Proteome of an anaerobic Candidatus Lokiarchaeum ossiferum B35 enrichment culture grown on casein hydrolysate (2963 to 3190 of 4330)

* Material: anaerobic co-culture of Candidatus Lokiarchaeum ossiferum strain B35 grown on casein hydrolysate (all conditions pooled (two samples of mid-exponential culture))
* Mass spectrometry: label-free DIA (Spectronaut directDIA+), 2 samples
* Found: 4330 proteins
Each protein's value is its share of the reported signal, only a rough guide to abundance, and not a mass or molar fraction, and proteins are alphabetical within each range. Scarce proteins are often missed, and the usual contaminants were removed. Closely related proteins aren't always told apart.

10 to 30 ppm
BGHNGLKD00332 (hypothetical protein); BGHNGLKD00568 (NADP-dependent malic enzyme); BGHNGLKD01761 (Regulatory protein AtoC); BGHNGLKD03501 (IS3 family transposase ISYpe1); DGCBBPAI00012 (hypothetical protein); DGCBBPAI00074 ((R)-phenyllactyl-CoA dehydratase beta subunit); DGCBBPAI00141 (hypothetical protein); DGCBBPAI00234 (hypothetical protein); DGCBBPAI00244 (ATP-dependent protease subunit HslV); DGCBBPAI00269 (DNA ligase); DGCBBPAI00285 (hypothetical protein).
DGCBBPAI00287 (tRNA N6-adenosine threonylcarbamoyltransferase); DGCBBPAI00312 (Outer-membrane lipoprotein carrier protein); DGCBBPAI00313 (DNA translocase SpoIIIE); DGCBBPAI00319 (Bifunctional ligase/repressor BirA); DGCBBPAI00345 (3-oxoacyl-[acyl-carrier-protein] synthase 1); DGCBBPAI00495 (High-molecular-weight cytochrome c); DGCBBPAI00782 (hypothetical protein); DGCBBPAI00968 (Flagellin); DGCBBPAI00973 (hypothetical protein); DGCBBPAI01013 (hypothetical protein); DGCBBPAI01030 (hypothetical protein).
DGCBBPAI01131 (hypothetical protein); DGCBBPAI01186 (hypothetical protein); DGCBBPAI01233 (dTDP-glucose 4,6-dehydratase); DGCBBPAI01241 (hypothetical protein); DGCBBPAI01368 (Formate dehydrogenase H); DGCBBPAI01394 (2-iminoacetate synthase); DGCBBPAI01479 (Deoxyuridine 5'-triphosphate nucleotidohydrolase); DGCBBPAI01518 (hypothetical protein); DGCBBPAI01555 (hypothetical protein); DGCBBPAI01730 (Chorismate dehydratase); DGCBBPAI01777 (hypothetical protein).
DGCBBPAI01826 (DNA-binding protein HU-alpha); DGCBBPAI01842 (Peptidoglycan D,D-transpeptidase MrdA); DGCBBPAI01858 (Phosphoribosylglycinamide formyltransferase); DGCBBPAI01909 (Propanediol utilization protein PduA); DGCBBPAI02248 (Cobalt-precorrin-2 C(20)-methyltransferase); DGCBBPAI02252 (Sirohydrochlorin cobaltochelatase CbiKP); DGCBBPAI02261 (hypothetical protein); DGCBBPAI02267 (5'-3' exoribonuclease); DGCBBPAI02392 (GDP-L-fucose synthase); DGCBBPAI02471 (Formate dehydrogenase subunit alpha); DGCBBPAI02590 (Cobalt import ATP-binding protein CbiO).
DGCBBPAI02600 (ABC transporter ATP-binding protein NatA); DGCBBPAI02631 (Sensor histidine kinase RcsC); DGCBBPAI02887 (hypothetical protein); DGCBBPAI02997 (dTTP/UTP pyrophosphatase); DGCBBPAI03088 (hypothetical protein); DGCBBPAI03121 (Ribosomal RNA small subunit methyltransferase G); DGCBBPAI03169 (Homoserine kinase); DGCBBPAI03189 (Pyridinium-3,5-bisthiocarboxylic acid mononucleotide nickel insertion protein); DGCBBPAI03295 (Hydroxypyruvate reductase); DGCBBPAI03337 (Cytochrome c-type protein NrfH); GNAMCCOK00077 (hypothetical protein).
GNAMCCOK00093 (hypothetical protein); GNAMCCOK00129 (dITP/XTP pyrophosphatase); GNAMCCOK00219 (hypothetical protein); GNAMCCOK00278 (hypothetical protein); GNAMCCOK00299 (2,5-dioxopentanoate dehydrogenase); GNAMCCOK00305 (hypothetical protein); GNAMCCOK00332 (hypothetical protein); GNAMCCOK00397 (hypothetical protein); GNAMCCOK00511 (hypothetical protein); GNAMCCOK00512 (hypothetical protein); GNAMCCOK00515 (hypothetical protein).
GNAMCCOK00540 (hypothetical protein); GNAMCCOK00560 (hypothetical protein); GNAMCCOK00561 (hypothetical protein); GNAMCCOK00590 (hypothetical protein); GNAMCCOK00709 (Tubulin-like protein CetZ); GNAMCCOK00714 (hypothetical protein); GNAMCCOK00793 (hypothetical protein); GNAMCCOK00863 (hypothetical protein); GNAMCCOK00896 (hypothetical protein); GNAMCCOK00942 (Tungsten-containing formaldehyde ferredoxin oxidoreductase); GNAMCCOK00953 (ATP-dependent RecD-like DNA helicase).
GNAMCCOK00978 (hypothetical protein); GNAMCCOK00985 (hypothetical protein); GNAMCCOK01016 (hypothetical protein); GNAMCCOK01023 (3',5'-cyclic adenosine monophosphate phosphodiesterase CpdA); GNAMCCOK01042 (hypothetical protein); GNAMCCOK01067 (hypothetical protein); GNAMCCOK01092 (hypothetical protein); GNAMCCOK01094 (Diacetylchitobiose deacetylase); GNAMCCOK01116 (NAD(P)H-quinone oxidoreductase subunit I, chloroplastic); GNAMCCOK01119 (Sensor histidine kinase RcsC); GNAMCCOK01136 (hypothetical protein).
GNAMCCOK01200 (hypothetical protein); GNAMCCOK01228 (hypothetical protein); GNAMCCOK01282 (hypothetical protein); GNAMCCOK01302 (hypothetical protein); GNAMCCOK01358 (hypothetical protein); GNAMCCOK01381 (Alanyl-tRNA editing protein AlaX-M); GNAMCCOK01386 (Ribose 1,5-bisphosphate phosphokinase PhnN); GNAMCCOK01415 (hypothetical protein); GNAMCCOK01434 (hypothetical protein); GNAMCCOK01470 (hypothetical protein); GNAMCCOK01472 (hypothetical protein).
GNAMCCOK01475 (hypothetical protein); GNAMCCOK01486 (hypothetical protein); GNAMCCOK01504 (hypothetical protein); GNAMCCOK01506 (hypothetical protein); GNAMCCOK01531 (Vitamin B12 import ATP-binding protein BtuD); GNAMCCOK01567 (hypothetical protein); GNAMCCOK01580 (50S ribosomal protein L44e); GNAMCCOK01625 (hypothetical protein); GNAMCCOK01636 (Aspartate-semialdehyde dehydrogenase); GNAMCCOK01648 (Phosphoglycolate phosphatase); GNAMCCOK01712 (hypothetical protein).
GNAMCCOK01726 (Purine nucleoside phosphorylase DeoD-type); GNAMCCOK01735 (hypothetical protein); GNAMCCOK01761 (hypothetical protein); GNAMCCOK01797 (hypothetical protein); GNAMCCOK01801 (4-hydroxybutyrate--CoA ligase 2); GNAMCCOK01818 (Iron-sulfur cluster carrier protein); GNAMCCOK01878 (hypothetical protein); GNAMCCOK01975 (hypothetical protein); GNAMCCOK01986 (Sensor histidine kinase RcsC); GNAMCCOK02000 (hypothetical protein); GNAMCCOK02028 (hypothetical protein).
GNAMCCOK02110 (hypothetical protein); GNAMCCOK02157 (putative S-adenosylmethionine-dependent methyltransferase); GNAMCCOK02176 (hypothetical protein); GNAMCCOK02179 (Glucose import ATP-binding protein GlcV); GNAMCCOK02195 (hypothetical protein); GNAMCCOK02206 (hypothetical protein); GNAMCCOK02208 (hypothetical protein); GNAMCCOK02218 (hypothetical protein); GNAMCCOK02225 (hypothetical protein); GNAMCCOK02263 (tRNA uridine(34) acetyltransferase); GNAMCCOK02348 (hypothetical protein).
GNAMCCOK02351 (hypothetical protein); GNAMCCOK02558 (GDP-L-fucose synthase); GNAMCCOK02575 (hypothetical protein); GNAMCCOK02582 (hypothetical protein); GNAMCCOK02595 (hypothetical protein); GNAMCCOK02615 (hypothetical protein); GNAMCCOK02617 (Crotonobetainyl-CoA reductase); GNAMCCOK02631 (hypothetical protein); GNAMCCOK02639 (Glycerol kinase); GNAMCCOK02660 (hypothetical protein); GNAMCCOK02663 (Inosine/xanthosine triphosphatase).
GNAMCCOK02689 (tRNA-5-methyluridine(54) 2-sulfurtransferase); GNAMCCOK02810 (hypothetical protein); GNAMCCOK02823 (hypothetical protein); GNAMCCOK02830 (hypothetical protein); GNAMCCOK02834 (hypothetical protein); GNAMCCOK02836 (tRNA-guanine(15) transglycosylase); GNAMCCOK02838 (tRNA (guanine(37)-N1)-methyltransferase Trm5b); GNAMCCOK02843 (hypothetical protein); GNAMCCOK02878 (Protein CysO); GNAMCCOK02929 (hypothetical protein); GNAMCCOK02993 (hypothetical protein).
GNAMCCOK03090 (7,8-dihydropterin-6-methyl-4-(beta-D-ribofuranosyl)-aminobenzene-5'-phosphate synthase); GNAMCCOK03096 (hypothetical protein); GNAMCCOK03111 (hypothetical protein); GNAMCCOK03115 (Carnitine operon protein CaiE); GNAMCCOK03147 (Vitamin B12 import ATP-binding protein BtuD); GNAMCCOK03182 (hypothetical protein); GNAMCCOK03197 (hypothetical protein); GNAMCCOK03236 (hypothetical protein); GNAMCCOK03243 (hypothetical protein); GNAMCCOK03286 (hypothetical protein); GNAMCCOK03316 (hypothetical protein).
GNAMCCOK03335 (hypothetical protein); GNAMCCOK03373 (Fatty acid oxidation complex subunit alpha); GNAMCCOK03412 (hypothetical protein); GNAMCCOK03431 (HTH-type transcriptional regulator MalT); GNAMCCOK03459 (hypothetical protein); GNAMCCOK03481 (hypothetical protein); GNAMCCOK03528 (hypothetical protein); GNAMCCOK03563 (Sensor histidine kinase RcsC); GNAMCCOK03602 (Sensor histidine kinase RcsC); GNAMCCOK03611 (hypothetical protein); GNAMCCOK03617 (tRNA (guanine(26)-N(2))-dimethyltransferase).
GNAMCCOK03626 (Short chain isoprenyl diphosphate synthase); GNAMCCOK03628 (Isopentenyl phosphate kinase); GNAMCCOK03655 (Translation initiation factor 1A); GNAMCCOK03759 (hypothetical protein); GNAMCCOK03762 (hypothetical protein); GNAMCCOK03778 (hypothetical protein); GNAMCCOK03854 (hypothetical protein); GNAMCCOK03879 (hypothetical protein); GNAMCCOK03921 (hypothetical protein); GNAMCCOK03942 (hypothetical protein); GNAMCCOK03960 (hypothetical protein).
GNAMCCOK04017 (hypothetical protein); GNAMCCOK04074 (2-dehydro-3-deoxyphosphooctonate aldolase); GNAMCCOK04098 (hypothetical protein); GNAMCCOK04137 (Transcription initiation factor IIB); GNAMCCOK04149 (hypothetical protein); GNAMCCOK04153 (Fe(2+) transporter FeoB); GNAMCCOK04163 (hypothetical protein); GNAMCCOK04176 (V-type ATP synthase subunit D); GNAMCCOK04179 (tRNA-splicing endonuclease); GNAMCCOK04182 (hypothetical protein); GNAMCCOK04188 (hypothetical protein).
GNAMCCOK04190 (hypothetical protein); GNAMCCOK04208 (hypothetical protein); GNAMCCOK04224 (hypothetical protein); GNAMCCOK04260 (hypothetical protein); GNAMCCOK04313 (D-inositol-3-phosphate glycosyltransferase); GNAMCCOK04343 (GDP-L-fucose synthase); GNAMCCOK04360 (hypothetical protein); GNAMCCOK04363 (hypothetical protein); GNAMCCOK04415 (hypothetical protein); GNAMCCOK04429 (hypothetical protein); GNAMCCOK04433 (hypothetical protein).
GNAMCCOK04438 (hypothetical protein); GNAMCCOK04521 (hypothetical protein); GNAMCCOK04536 (hypothetical protein); GNAMCCOK04561 (ATP-dependent DNA helicase); GNAMCCOK04588 (putative tRNA pseudouridine synthase D); GNAMCCOK04649 (hypothetical protein); GNAMCCOK04682 (Phosphoglucomutase/phosphomannomutase); GNAMCCOK04729 (hypothetical protein); GNAMCCOK04748 (Tryptophan synthase beta chain); GNAMCCOK04762 (hypothetical protein); GNAMCCOK04852 (hypothetical protein).
GNAMCCOK04929 (hypothetical protein); GNAMCCOK04961 (hypothetical protein); GNAMCCOK04977 (hypothetical protein); GNAMCCOK05011 (hypothetical protein); GNAMCCOK05019 (hypothetical protein); GNAMCCOK05042 (hypothetical protein); GNAMCCOK05101 (hypothetical protein); GNAMCCOK05108 (hypothetical protein).